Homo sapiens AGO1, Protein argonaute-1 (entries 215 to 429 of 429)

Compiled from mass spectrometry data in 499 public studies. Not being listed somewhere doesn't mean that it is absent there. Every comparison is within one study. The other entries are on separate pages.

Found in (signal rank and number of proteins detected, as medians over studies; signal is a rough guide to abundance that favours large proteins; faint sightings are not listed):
lung endothelial cells | no. 3900 of 8500 (1 study)
Panc-1 cells | no. 3500 of 6600 (5 studies, 690 to 5800)
TT cells | no. 3800 of 8100 (1 study)
A549 cells (Homo sapiens with Simian adenovirus Y25 with Severe acute respiratory syndrome coronavirus 2) | no. 3400 of 6400 (1 study)
lung tumor | no. 3500 of 6600 (3 studies, 2300 to 4500)
SK-MEL-28 cells | no. 4500 of 11000 (1 study)
H460 cells | no. 3500 of 6500 (1 study)
dermal fibroblasts | no. 3400 of 6200 (4 studies, 2600 to 3600)
Flp-In T-REx 293 cells | no. 3900 of 8300 (1 study)
lentoid bodies | no. 4000 of 8700 (1 study)
stem cell-derived islets | no. 3000 of 4700 (1 study)
MDA-MB-468 cells | no. 3600 of 6700 (3 studies, 3500 to 3700)
blood outgrowth endothelial cells | no. 4000 of 8300 (1 study)
MOLT-4 cells | no. 3400 of 6100 (1 study)
embryoid bodies | no. 3700 of 7200 (1 study)
AGS cells | no. 3500 of 6500 (2 studies, 3200 to 3800)
EA.hy926 cells | no. 3900 of 7900 (2 studies, 3500 to 4300)
brainstem | no. 2800 of 4000 (1 study)
MCF-7 cells | no. 3800 of 7400 (9 studies, middle half 2200 to 5000)
MV4-11 cells | no. 3800 of 7400 (3 studies, 3200 to 4400)
cervical squamous cell carcinoma cells | no. 3600 of 6300 (1 study)
HepG2 cells | no. 4100 of 8200 (7 studies, 1600 to 4400)
SW1990 cells | no. 3800 of 7000 (1 study)
H9 embryonic stem cells | no. 3000 of 4600 (1 study)
substantia nigra | no. 3200 of 5000 (2 studies)
sperm | no. 3700 of 6800 (2 studies, 3200 to 4200)
QBI-293 cells | no. 3800 of 7000 (1 study)
monocyte-derived macrophages | no. 3400 of 5800 (3 studies, 2700 to 3800)
umbilical vein endothelial cells | no. 3600 of 6500 (1 study)
MAST109 cells | no. 4200 of 8700 (1 study)
THP-1 macrophages (Homo sapiens with Vaccinia virus) | no. 3800 of 7200 (1 study)
brain endothelial cells | no. 4200 of 8500 (1 study)
SNU-C5 cells (Homo sapiens with Escherichia coli) | no. 4400 of 9100 (1 study)
PC-3 cells | no. 4100 of 7900 (2 studies, 3600 to 4600)
MM.1S cells | no. 3800 of 6800 (3 studies, 980 to 4100)
OVSAHO cells | no. 3200 of 5000 (1 study)
fibroblasts | no. 3200 of 4700 (3 studies, 530 to 3500)
THP-1 cells | no. 3600 of 6200 (4 studies, 2000 to 4800)
SNU-C5 cells | no. 4100 of 8000 (1 study)
SH-SY5Y cells | no. 4300 of 8600 (8 studies, middle half 3500 to 4700)
keratinocytes | no. 3200 of 4900 (1 study)
SET-2 cells | no. 3600 of 5900 (1 study)
HMC3 cells | no. 4200 of 8200 (1 study)
patient-derived tumoroids | no. 3800 of 6600 (1 study)
jejunal enterocytes | no. 3700 of 6200 (1 study)
jejunal mucosa | no. 3700 of 6400 (1 study)
left atrium | no. 3400 of 5300 (1 study)
KCNR cells | no. 4400 of 8700 (1 study)
aortic endothelial cells | no. 4400 of 8600 (1 study)
SEM cells | no. 4200 of 8100 (1 study)
pericytes (Homo sapiens with Human immunodeficiency virus 1 with Severe acute respiratory syndrome coronavirus 2) | no. 3800 of 6500 (1 study)
urothelial cells (Homo sapiens with BK polyomavirus) | no. 4100 of 7500 (1 study)
interventricular septum | no. 3500 of 5400 (1 study)
MIA PaCa-2 cells | no. 3900 of 6800 (5 studies, 2900 to 4700)
pericytes (Homo sapiens with Severe acute respiratory syndrome coronavirus 2) | no. 3800 of 6500 (1 study)
head and neck squamous cell carcinoma tumor | no. 4600 of 9200 (1 study)
double-positive cells | no. 3600 of 5800 (1 study)
N/TERT-1 keratinocytes | no. 4000 of 6900 (1 study)
colorectal cancer organoids | no. 3800 of 6400 (1 study)
intestinal organoid monolayers (Homo sapiens with microbial community) | no. 3800 of 6300 (1 study)
urothelial cells | no. 4200 of 7500 (1 study)
colorectal tumor | no. 4300 of 8000 (2 studies, 3900 to 4700)
1BR3-hTERT cells | no. 4200 of 7400 (1 study)
myocardium | no. 3700 of 6000 (1 study)
HFFF-TERT fibroblasts (Homo sapiens with Human betaherpesvirus 5) | no. 4100 of 7000 (2 studies, 2700 to 5400)
A549 cells | no. 4200 of 7500 (12 studies, middle half 3900 to 4900)
DAOY cells | no. 4100 of 7000 (1 study)
A375 cells | no. 4400 of 8100 (3 studies, 2600 to 5200)
A2780 cells | no. 4200 of 7600 (2 studies, 3500 to 4900)
colon organoids | no. 4200 of 7500 (1 study)
LS174T cells | no. 3800 of 6000 (1 study)
Ramos cells | no. 4000 of 6800 (1 study)
Mast97 cells | no. 4600 of 8700 (1 study)
CaOV3 cells | no. 3500 of 5000 (1 study)
brain microvascular endothelial cells | no. 4000 of 6500 (2 studies, 3600 to 4400)
neurons | no. 3700 of 5800 (1 study)
HaCaT cells (Homo sapiens with Human alphaherpesvirus 1) | no. 4000 of 6600 (1 study)
hTERT RPE-1 cells | no. 4400 of 7800 (2 studies, 3900 to 4800)
A549 cells (Homo sapiens with Influenza A virus) | no. 4600 of 8800 (2 studies, 3300 to 6000)
HCT116 cells | no. 4300 of 7500 (10 studies, middle half 3500 to 4600)
MRC-5 cells (Homo sapiens with Simian adenovirus Y25 with Severe acute respiratory syndrome coronavirus 2) | no. 3800 of 5900 (1 study)
RCC4 cells | no. 4000 of 6300 (1 study)
cancer cell lines | no. 4100 of 6600 (1 study)
HAP1 cells | no. 4400 of 7800 (2 studies, 4000 to 4900)
SUM159PT cells | no. 4100 of 6800 (2 studies, 3400 to 4800)
LNCaP cells | no. 4100 of 6500 (4 studies, 3100 to 4600)
Panc 10.05 cells | no. 3700 of 5500 (1 study)
MRC-5 cells | no. 3900 of 5900 (1 study)
LS1034 cells | no. 4500 of 7900 (1 study)
colon cancer cells | no. 4000 of 6100 (1 study)
U251 cells | no. 4200 of 6600 (2 studies, 3400 to 5000)
ME-1 cells | no. 3900 of 5800 (1 study)
HFFF-TERT fibroblasts | no. 4300 of 6900 (2 studies, 3300 to 5200)
hepatic stellate cells | no. 4200 of 6400 (1 study)
GAMG cells | no. 4300 of 7000 (2 studies, 3700 to 5000)
MDA-MB-231 cells | no. 5000 of 9300 (5 studies, 3100 to 6000)
NCI-H1568 cells | no. 4400 of 7200 (1 study)
HFFF-TERT fibroblasts (Homo sapiens with Vaccinia virus) | no. 4400 of 6900 (2 studies, 3400 to 5400)
A673 cells | no. 4200 of 6300 (1 study)
luminal progenitor cells | no. 4000 of 5800 (1 study)
H1299 cells | no. 4600 of 7500 (2 studies, 4200 to 5000)
kidney tubular epithelial cells | no. 5100 of 9200 (1 study)
HMy2.C1R cells | no. 4700 of 7700 (1 study)
HT-1080 cells | no. 5000 of 8500 (2 studies, 4300 to 5700)
foreskin fibroblasts | no. 4600 of 7200 (1 study)
BT-549 cells | no. 4700 of 7500 (1 study)
Calu-3 cells (Homo sapiens with Severe acute respiratory syndrome coronavirus 2) | no. 4700 of 7400 (3 studies, 4200 to 5100)
LM2 cells | no. 4700 of 7400 (1 study)
IMR-90 cells | no. 4700 of 7500 (1 study)
WM239A cells | no. 4700 of 7200 (1 study)
renal proximal tubular epithelial cells | no. 4800 of 7500 (1 study)
Huh7 cells | no. 5300 of 9000 (4 studies, 4100 to 5800)
cholangiocytes | no. 4800 of 7500 (1 study)
T-REx-293 cells | no. 5300 of 8900 (1 study)
KM12C cells | no. 4600 of 6800 (1 study)
glioma stem cells | no. 5200 of 8500 (2 studies, 4500 to 5800)
LP-1 cells | no. 5100 of 8100 (1 study)
MFM223 and MDA-MB-231 cells | no. 4700 of 6900 (1 study)
jejunal enteroids | no. 4700 of 6700 (1 study)
renal proximal tubular epithelial cells (Homo sapiens with BK polyomavirus) | no. 4900 of 7500 (1 study)
MEL202 R625G-DEG cells | no. 5100 of 7900 (1 study)
cultured cancer cells | no. 5300 of 8300 (1 study)
EBC-1 cells | no. 4900 of 7100 (1 study)
bone marrow mesenchymal stem cells | no. 4900 of 7100 (1 study)
OPM-2 cells | no. 5400 of 8100 (1 study)
prostate cancer cells | no. 6100 of 9600 (1 study)
HEK293 Flp-In cells | no. 5900 of 8400 (1 study)

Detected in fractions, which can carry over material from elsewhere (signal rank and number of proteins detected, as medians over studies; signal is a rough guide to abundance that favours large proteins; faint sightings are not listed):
hippocampus, lysis buffer extract | no. 84 of 4300 (1 study)
HEK293T cells, SEC61b-positive ER membrane vesicles | no. 130 of 1700 (1 study)
hippocampus, RIPA buffer extract | no. 240 of 4200 (1 study)

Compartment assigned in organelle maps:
high-density nucleosol, including ribosome | HCC827 cells, MCF7 cells, NCI-H322 cells, U251 cells
ribosome | Flp-In 293 cells, iNeurons

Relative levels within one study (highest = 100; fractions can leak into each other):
thyroid cancer cells 100, central nervous system cancer cell lines 91, stomach cancer cell lines 74, kidney cancer cell lines 71, down to bone cancer cell lines 43
MDA-MB-157 cells 100, SUM149PT cells 89, HCC1419 cells 77, BT-20 cells 67, down to HCC38 cells 43
COG-LL-394h cells 100, COG-LL-355h cells 92, TALL-104 cells 86, COG-LL-402h cells 82, down to SEM cells 37
COR-L24 cells 100, TT cells 56, KYSE-270 cells 11, SU.86.86 cells 7
induced pluripotent stem cells 100, iPSC-derived endothelial cells 35, HUVEC 34
stromal vascular fraction 100, white adipose tissue 62, adipocytes 33
HuH-6 cells 100, SNU-182 cells 87, HepG2 cells 81, HLF cells 65, down to PH5CH hepatocytes 31
HPAC cells 100, MIA PaCa-2 cells 79, SW1990 cells 55, Panc 10.05 cells 44, down to AsPC-1 cells 19
Huh-6 cells 100, SNU-182 cells 87, HepG2 cells 81, HLF cells 65, down to PH5CH cells 30
fractions of HEK293T cells: SEC61b-positive ER membrane vesicles 100, microsomes 9, whole 5

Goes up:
doxycycline-induced EWSR1-FLI1 knockdown vs untreated [human A673 Ewing sarcoma cells with doxycycline-inducible EWSR1-FLI1 shRNA]: 2x (n=3)
14 days of differentiation (PBS) vs undifferentiated [human neural stem cells differentiated in culture for 14 days vs human neural stem cells in culture]: 1.8x (n=3)
orthochromatic stage vs polychromatophilic stage [FACS-sorted erythroid cells from in vitro differentiation of human CD34+ hematopoietic stem and progenitor cells]: 2.1x (n=4)
doxycycline-induced EWSR1-FLI1 knockdown vs untreated [human EW-7 Ewing sarcoma cells with doxycycline-inducible EWSR1-FLI1 shRNA]: 1.6x (n=3)
YRDC knockdown vs control knockdown, both in high threonine medium [human GSC456 glioblastoma stem cells]: 1.4x (n=4)
TM9SF2 knockdown vs non-targeting shRNA control [human H460 lung cancer cells]: 1.5x (n=3)
PNPLA3-I148M vs wild-type PNPLA3 [human Hep3B hepatoma cells with endogenous PNPLA3 (HiBiT-tagged)]: 1.5x (n=8)
day 1 vs day 0 of neuronal differentiation [H9 human embryonic stem cells differentiating into induced neurons by NGN2 induction]: 1.4x (n=2)
day 4 vs day 0 of neuronal differentiation [H9 human embryonic stem cells differentiating into induced neurons by NGN2 induction]: 1.4x (n=2)
day 6 vs day 0 of neuronal differentiation [H9 human embryonic stem cells differentiating into induced neurons by NGN2 induction]: 1.6x (n=2)
day 8 vs day 0 of neuronal differentiation [H9 human embryonic stem cells differentiating into induced neurons by NGN2 induction]: 1.4x (n=2)
day 12 vs day 0 of neuronal differentiation [H9 human embryonic stem cells differentiating into induced neurons by NGN2 induction]: 1.4x (n=2)
day 15 of differentiation vs day 0, wild type [human LUHMES cells differentiated towards neurons in culture]: 2.5x (n=3)
doxycycline-induced EWSR1-FLI1 knockdown vs untreated [human MHH-ES-1 Ewing sarcoma cells with doxycycline-inducible EWSR1-FLI1 shRNA]: 2.1x (n=3)
day 10 vs day 1 of differentiation, with IGF1 [primary human myotubes differentiated in culture from skeletal muscle myoblasts in serum-free medium]: quantified only in +IGF1 day 10 (n=4)
day 21 neural stem cells vs day 0 iPSCs [3D neural stem cell spheroids derived from human SBAD2 iPSCs by neural induction vs human SBAD2 induced pluripotent stem cells]: 1.6x (n=5)
PC3 prostate cancer cells vs benign RWPE-1 cells, both in MEM [human PC3 prostate cancer cells vs human RWPE-1 benign prostate epithelial cells]: 2x (n=3)
doxycycline-induced EWSR1-FLI1 knockdown vs untreated [human RD-ES Ewing sarcoma cells with doxycycline-inducible EWSR1-FLI1 shRNA]: 2.4x (n=3)
day 3 vs day 0 of neuronal induction, 2D culture [human ReNcell neural stem cells differentiated into neurons]: 1.8x (n=2)
day 8 vs day 0 of neuronal induction, 2D culture [human ReNcell neural stem cells differentiated into neurons]: 2.1x (n=2)
day 18 vs day 0 of neuronal induction, 2D culture [human ReNcell neural stem cells differentiated into neurons]: 1.7x (n=2)
day 3 vs day 0 of neuronal induction, 3D culture [human ReNcell neural stem cells differentiated into neurons]: 1.5x (n=2)
day 8 vs day 0 of neuronal induction, 3D culture [human ReNcell neural stem cells differentiated into neurons]: 1.5x (n=2)
differentiated vs undifferentiated, wild type [human SH-SY5Y neuroblastoma cells]: 1.5x (n=3)
doxycycline-induced EWSR1-FLI1 knockdown vs untreated [human SK-ES-1 Ewing sarcoma cells with doxycycline-inducible EWSR1-FLI1 shRNA]: 1.8x (n=3)
abrocitinib 4 weeks vs before treatment, lesional skin [skin tape strips from adults with moderate-to-severe atopic dermatitis, abrocitinib arm]: 1.9x (n=11)
MVA infection (12 h) vs mock-infected (12 h) [PMA-differentiated human THP-1 macrophages]: 1.4x (n=2)
MVA infection with cytosine arabinoside (12 h) vs mock-infected (12 h) [PMA-differentiated human THP-1 macrophages]: 1.5x (n=2)

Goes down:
EBV infection (2 days) vs uninfected [primary B cells isolated from human peripheral blood and cultured]: 1.5x (n=3)
EBV infection (4 days) vs uninfected [primary B cells isolated from human peripheral blood and cultured]: 2.7x (n=3)
EBV infection (7 days) vs uninfected [primary B cells isolated from human peripheral blood and cultured]: 3x (n=3)
EBV infection (14 days) vs uninfected [primary B cells isolated from human peripheral blood and cultured]: 3.5x (n=3)
EBV infection (28 days) vs uninfected [primary B cells isolated from human peripheral blood and cultured]: 3.5x (n=3)
96 h after BCR stimulation vs before stimulation [primary chronic lymphocytic leukemia B cells from peripheral blood of patients, cultured ex vivo]: 1.7x (n=6)
toxic epidermal necrolysis vs healthy skin [pan-cytokeratin-positive keratinocytes laser-microdissected from FFPE skin biopsies of people]: 1.8x (n=5)
day 40 neurons vs undifferentiated iPSCs [human iPSC-derived NGN2-induced glial-free excitatory neurons (igNeurons) differentiated from iPSCs]: 2.6x (n=3)
lesional vs non-lesional skin of psoriasis patients [laser-microdissected inner epidermis (excluding stratum corneum) of human skin biopsies]: 1.8x (n=8)
lesional psoriasis skin vs healthy control skin [laser-microdissected inner epidermis (excluding stratum corneum) of human skin biopsies]: 1.9x (n=8)
iPSC-derived endothelial cells (day 21) vs undifferentiated iPSCs [human iPSC-derived endothelial cells vs human induced pluripotent stem cells]: 2.7x (n=3)
day 17 of differentiation vs day 0 [human induced pluripotent stem cells differentiated into keratinocytes in culture]: 1.6x (n=5)
day 5 vs day 0 of doxycycline-induced NGN3 differentiation [human NGN3-inducible iPSC-derived neurons (NGN3m line) differentiated in culture]: 1.5x (n=3)
day 7 of differentiation vs day 0 iPSCs [human Ff-I01 iPSCs differentiated into hepatocyte-like cells in 2D culture]: 1.8x (n=3)
day 9 of differentiation vs day 0 iPSCs [human Ff-I01 iPSCs differentiated into hepatocyte-like cells in 2D culture]: 1.6x (n=3)
day 11 of differentiation vs day 0 iPSCs [human Ff-I01 iPSCs differentiated into hepatocyte-like cells in 2D culture]: 1.3x (n=3)
day 13 of differentiation vs day 0 iPSCs [human Ff-I01 iPSCs differentiated into hepatocyte-like cells in 2D culture]: 1.6x (n=3); this study has 2 more such comparisons
hepatocellular carcinoma tumor vs matched adjacent non-tumor tissue [liver tissue of hepatocellular carcinoma patients]: 1.7x (n=8)
signet ring carcinoma cells vs non-cancerous epithelial cells [laser-microdissected cells from formalin-fixed prostate tissue of a patient with signet ring cell carcinoma]: 2.2x (n=3)
48 h after enzymatic dissociation vs undissociated monolayer [human induced pluripotent stem cell-derived retinal pigment epithelium monolayers]: 1.4x (n=3)
aging vs control [human WI-38 fibroblast cells]: 1.3x

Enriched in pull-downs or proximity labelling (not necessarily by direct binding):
FLAG-DICER pull-down vs empty vector pull-down, both with control siRNA [anti-FLAG pull-downs from human cultured cells]: quantified only in DICER siCTRL (n=3)
FLAG-TurboID-UPF1 vs FLAG-TurboID alone, in SMG7 knockout cells [streptavidin pull-downs of biotinylated proteins from human Flp-In T-REx 293 cells expressing FLAG-TurboID constructs]: quantified only in UPF1 SMG7 KO (n=3)
FLAG-TurboID-UPF1 vs FLAG-TurboID alone, in SMG7 knockout cells with SMG5 knockdown [streptavidin pull-downs of biotinylated proteins from human Flp-In T-REx 293 cells expressing FLAG-TurboID constructs]: quantified only in UPF1 KO+SMG5 KD (n=3)
nsp1-BioID2 pull-down vs BioID2-HA control pull-down [streptavidin pull-downs of biotinylated proteins from human HEK293 cells expressing BioID2 fusions]: quantified only in nsp1-BioID2 (n=2)
P44L HA-N-MYC pull-down vs control pull-down [anti-HA pull-downs from human HEK293 cells]: quantified only in P44L N-MYC (n=2)
wild-type TTP-APEX2 pull-down vs GFP-APEX2 pull-down [streptavidin pull-downs of APEX2-labelled proteins from human HEK293 cells expressing APEX2-fused constructs]: 2.7x (n=3)
wild-type FUS-eGFP pull-down vs untargeted control pull-down [anti-GFP pull-downs from human iPSC-derived neurons]: 77x (n=3)
P525L FUS-eGFP pull-down vs untargeted control pull-down [anti-GFP pull-downs from human iPSC-derived neurons]: 35x (n=3)
TMEM9B-AS1 RNA pull-down vs negative control RNA pull-down [RNA pull-downs from differentiated primary human skeletal muscle myotubes]: 10x (n=3)
MX2-TurboID fusion vs TurboID released from MX2 (T2A control), no interferon [streptavidin pull-downs of biotinylated proteins from human U87-MG cells expressing doxycycline-induced MX2 constructs with TurboID]: quantified only in MX2 -IFN (n=4)
MX2-TurboID fusion vs TurboID released from MX2 (T2A control), both infected with HSV-1 [streptavidin pull-downs of biotinylated proteins from human U87-MG cells expressing doxycycline-induced MX2 constructs with TurboID]: quantified only in MX2 HSV-1 (n=4)

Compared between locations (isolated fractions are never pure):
primary adipocytes vs stromal vascular fraction [Homo sapiens]: 3.1x lower (n=7)
density fraction 4 (endo-lysosomal-enriched EVs) vs fraction 1 (plasma membrane-enriched EVs) [extracellular vesicles isolated by density gradient from postmortem brain tissue of individuals with Alzheimer's disease]: 1.8x lower (n=8)
fibroblasts vs iPSCs [Homo sapiens]: 1.5x lower (n=3)
foreskin fibroblasts vs H9 embryonic stem cells [Homo sapiens]: 1.6x lower (n=3)
foreskin fibroblasts vs HS980 embryonic stem cells [Homo sapiens]: 1.3x lower (n=3)
microsomes vs cell lysate [human HEK293T cells expressing cleavable epitope-tagged REEP5]: 1.4x higher (n=3)
microsomes vs cell lysate [human HEK293T cells expressing cleavable epitope-tagged SEC61b]: 1.9x higher (n=3)
HepG2 cells vs PH5CH hepatocytes [Homo sapiens]: 2.6x higher (n=3)
HLE cells vs PH5CH hepatocytes [Homo sapiens]: 1.5x higher (n=3)
HUVECs vs iPSCs [Homo sapiens]: 3x lower (n=3)
nucleus vs cytosol [human neural stem cells]: 1.5x lower (n=4)

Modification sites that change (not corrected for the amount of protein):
S826 phosphorylation (Q9UL18): 10% serum (10 min) vs untreated [human DLD-1 cells]: 6.5x lower (n=4)
S832 phosphorylation (Q9UL18): 10% serum (10 min) vs untreated [human ML-1 cells]: 4.1x higher (n=4)